## Capzb – F-actin-capping protein subunit beta, Rattus norvegicus

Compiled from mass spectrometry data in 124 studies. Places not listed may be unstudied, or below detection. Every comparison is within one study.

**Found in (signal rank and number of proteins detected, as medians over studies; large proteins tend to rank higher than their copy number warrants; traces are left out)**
  glomerulus: #140 of 6200 (1 study)
  bone marrow mesenchymal stromal cells: #160 of 7300 (1 study)
  primitive heart tube: #250 of 7100 (1 study)
  thymus: #190 of 3800 (1 study)
  NR8383 cells: #200 of 3700 (2 studies, 170 to 230)
  spleen: #200 of 2600 (1 study)
  NR8383 macrophages: #140 of 1300 (1 study)
  cerebral cortex: #260 of 3900 (1 study)
  hippocampus: #260 of 4000 (11 studies, middle half 200 to 310)
  lateral septum: #250 of 3800 (1 study)
  heart primordium: #360 of 7200 (1 study)
  plantaris muscle: #150 of 1100 (1 study)
  medial amygdala: #310 of 4500 (1 study)
  medial prefrontal cortex: #310 of 4500 (1 study)
  spinal cord: #370 of 5500 (4 studies, 180 to 1500)
  frontal cortex: #380 of 5800 (2 studies, 360 to 390)
  cortical neurons: #290 of 3300 (2 studies, 180 to 400)
  skeletal muscle: #260 of 2600 (2 studies, 230 to 290)
  colon: #220 of 1800 (1 study)
  lung: #370 of 5100 (3 studies, 300 to 400)
  neocortex: #320 of 3300 (1 study)
  nucleus accumbens: #430 of 5900 (2 studies, 360 to 510)
  muscle: #220 of 1400 (1 study)
  kidney tubules: #490 of 5900 (1 study)
  astrocytes: #300 of 2200 (2 studies, 270 to 330)
  oligodendrocyte precursor cells: #380 of 3400 (1 study)
  PC12 cells: #390 of 3600 (3 studies, 370 to 780)
  brain: #360 of 3000 (8 studies, middle half 310 to 400)
  gastrocnemius muscle: #140 of 400 (1 study)
  testis: #400 of 3000 (4 studies, 300 to 510)
  heart ventricle: #350 of 2100 (1 study)
  skin: #210 of 780 (1 study)
  INS-1E cells: #630 of 6300 (2 studies, 470 to 780)
  trigeminal ganglion: #550 of 4800 (1 study)
  prostate: #500 of 3900 (1 study)
  cerebellar white matter: #570 of 4900 (1 study)
  tibialis anterior muscle: #210 of 640 (1 study)
  INS-1 cells: #590 of 5000 (1 study)
  cardiomyocytes: #510 of 3500 (4 studies, 280 to 670)
  kidney: #560 of 4000 (6 studies, 450 to 700)
  INS-1 832/13 cells: #500 of 3200 (1 study)
  heart: #410 of 2100 (12 studies, middle half 320 to 470)
  C6 cells: #300 of 1100 (2 studies, 270 to 320)
  cerebellum molecular layer: #660 of 5100 (1 study)
  submandibular gland: #630 of 4700 (1 study)
  visual cortex: #410 of 1900 (1 study)
  R28 cells: #610 of 4200 (1 study)
  cardiomyocyte-neuron co-culture: #490 of 2500 (1 study)
  heart left ventricle: #560 of 3300 (5 studies, 390 to 1000)
  liver microtissues: #300 of 880 (1 study)
  cardiac fibroblasts: #540 of 2800 (1 study)
  ovary: #500 of 2400 (1 study)
  biotube graft: #410 of 1600 (1 study)
  atrial cardiomyocytes: #700 of 4400 (1 study)
  neurointermediate lobe of pituitary: #910 of 7400 (2 studies, 840 to 980)
  cultured neuronal cells: #880 of 6300 (1 study)
  bronchoalveolar lavage fluid: #380 of 1100 (1 study)
  liver: #680 of 3300 (12 studies, middle half 610 to 770)
  ependymal cells: #400 of 1100 (1 study)
  cochlea: #550 of 2000 (1 study)
  periodontal ligament: #330 of 600 (1 study)
  spinal dorsal horn: #610 of 1700 (1 study)
  blood: #600 of 1400 (1 study)
  RCS cells: #980 of 3400 (1 study)
  right ventricle: #980 of 3200 (2 studies, 320 to 1600)
  left atrium: #1300 of 5600 (1 study)
  right atrium: #1400 of 5700 (1 study)
  urine: #850 of 1900 (1 study)
  cerebrospinal fluid: #650 of 990 (1 study)
  Sertoli cells: #1600 of 4400 (1 study)
  left ventricle: #1800 of 5400 (1 study)
  spermatids: #1600 of 4200 (1 study)
  primary hepatocytes: #1200 of 2200 (1 study)
  spermatocytes: #1900 of 4300 (1 study)

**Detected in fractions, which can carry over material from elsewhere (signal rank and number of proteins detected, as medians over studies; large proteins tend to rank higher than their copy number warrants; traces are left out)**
  spermatids, manchette: #100 of 1700 (1 study)
  brain, synaptic vesicles: #190 of 3200 (1 study)
  hippocampus, synaptoneurosomes: #260 of 3800 (1 study)
  cultured neurons, membranes: #220 of 2300 (1 study)
  NR8383 macrophages, culture medium: #110 of 540 (1 study)
  NR8383 cells, culture medium: #110 of 450 (1 study)
  frontal cortex, synaptosomes: #430 of 6700 (1 study)
  prefrontal cortex, non-synaptic mitochondria: #180 of 960 (1 study)
  hippocampus, synaptosomes: #260 of 2100 (1 study)
  INS-1E cells, cytoplasm: #500 of 6800 (1 study)
  juxtamedullary renal cortex, depleted of abundant proteins: #290 of 1500 (1 study)
  striatum, membranes: #400 of 2400 (1 study)
  outer renal cortex, depleted of abundant proteins: #320 of 1500 (1 study)
  prefrontal cortex, cytosol: #290 of 1200 (2 studies)
  right ventricle, mitochondria: #440 of 2500 (1 study)
  PC12 cells, culture medium: #420 of 1900 (1 study)
  prefrontal cortex, synaptosomes: #420 of 1800 (1 study)
  INS-1E cells, nucleus: #980 of 9300 (1 study)
  cardiomyocytes, membranes and myofilaments: #420 of 1500 (1 study)
  cultured neuronal cells, culture medium: #740 of 2900 (1 study)
  INS-1E cells, membranes: #1500 of 9300 (1 study)
  liver, microsomes: #1300 of 5400 (1 study)
  L6 myoblasts, membranes: #1600 of 6200 (1 study)

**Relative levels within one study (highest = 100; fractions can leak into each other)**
  skeletal muscle 100, spleen 80, brain 68, lung 56, down to liver 30
  skeletal muscle 100, lung 57, testis 45, kidney 41
  fractions of INS-1E cells: cytoplasm 100, nucleus 51, whole 45, membranes 19

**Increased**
  7-day myotubes vs undifferentiated myoblasts, in membrane-enriched fraction of rat L6 myoblast cell line differentiated into myotubes: 1.4× (n=3)

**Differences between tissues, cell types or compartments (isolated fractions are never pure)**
  synaptic vesicle fraction vs synaptosome fraction, in Rattus norvegicus brain: 4.3× lower (n=3)
  brain vs liver, in Rattus norvegicus: 1.8× higher (n=3)
  cytoplasm vs total lysate, in Rattus norvegicus INS-1E cells: 1.7× higher (n=3)
  membrane fraction vs total lysate, in Rattus norvegicus INS-1E cells: 2.8× lower (n=3)
  tubules vs glomeruli, after ex vivo perifusion, in Rattus norvegicus: 3.3× lower (n=3)
  left atrium vs left ventricle, in heart tissue of rats: 1.7× higher (n=3)
  liver vs brain, in Rattus norvegicus: 2.4× lower (n=8, technical repeats)
  skeletal muscle vs liver, both fresh frozen, in Rattus norvegicus: 4× higher (n=4)
  skeletal muscle vs heart, in Rattus norvegicus: 2.7× higher (n=8, technical repeats)
  leg muscle vs kidney, in Rattus norvegicus: 2.6× higher (n=4)
  testis vs liver, both fresh frozen, in Rattus norvegicus: 1.6× higher (n=4)
  testis vs liver, in Rattus norvegicus: 1.6× higher (n=3)